Arabidopsis thaliana At1g16210 Coiled-coil domain-containing protein

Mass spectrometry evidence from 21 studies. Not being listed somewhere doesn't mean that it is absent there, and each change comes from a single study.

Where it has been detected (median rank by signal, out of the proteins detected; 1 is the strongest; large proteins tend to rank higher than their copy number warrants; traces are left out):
* seed	rank 970 of 7800 (1 study)
* dry seed	rank 1000 of 2800 (1 study)
* mature pollen	rank 1500 of 3700 (1 study)
* cell suspension culture	rank 2200 of 4800 (1 study)
* root	rank 2800 of 7600 (3 studies, 2100 to 4000)
* leaf	rank 2000 of 3600 (2 studies, 1000 to 2900)
* whole plant	rank 2300 of 4900 (3 studies, 1100 to 2500)
* seedling	rank 2500 of 5400 (7 studies, 1400 to 4100)
* leaf epidermis	rank 2300 of 3700 (1 study)
* shoot	rank 3500 of 6100 (2 studies, 3300 to 3700)

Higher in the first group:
* imbibed (48 h) vs after-ripened seeds, monosomal fraction — seeds of Arabidopsis thaliana accession Cvi-0 — 2x (n=3)
* Cvi-0 vs Col-0, imbibed seeds, monosomal fraction — seeds of Arabidopsis thaliana accession Cvi-0 vs seeds of Arabidopsis thaliana accession Col-0 — 3.9x (n=3)
* Cvi-0 vs Col-0, imbibed seeds, polysomal fraction — seeds of Arabidopsis thaliana accession Cvi-0 vs seeds of Arabidopsis thaliana accession Col-0 — 5.3x (n=3)

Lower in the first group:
* imbibed (48 h) vs freshly harvested seeds, polysomal fraction — seeds of Arabidopsis thaliana accession Col-0 — 3.6x (n=3)
* 24 h white light vs 0 h (etiolated) — whole seedlings of Arabidopsis thaliana Col-0 grown 3 days in the dark — 1.7x (n=3)
* 48 h white light vs 0 h (etiolated) — whole seedlings of Arabidopsis thaliana Col-0 grown 3 days in the dark — 2.2x (n=3)
* 72 h white light vs 0 h (etiolated) — whole seedlings of Arabidopsis thaliana Col-0 grown 3 days in the dark — 1.9x (n=3)
* 96 h white light vs 0 h (etiolated) — whole seedlings of Arabidopsis thaliana Col-0 grown 3 days in the dark — 2.4x (n=3)
* carbon starvation vs control with carbon — Arabidopsis thaliana Col-0 plants — 3.4x (n=4)
* carbon starvation vs control with carbon, in atg5 knockout — Arabidopsis thaliana plants — 1.7x (n=4)
* carbon starvation vs control with carbon, in atg7 knockout — Arabidopsis thaliana plants — 1.8x (n=4)
* nitrogen starvation vs control with nitrogen, in atg7 knockout — Arabidopsis thaliana plants — 3.3x (n=4); this study has 2 more such comparisons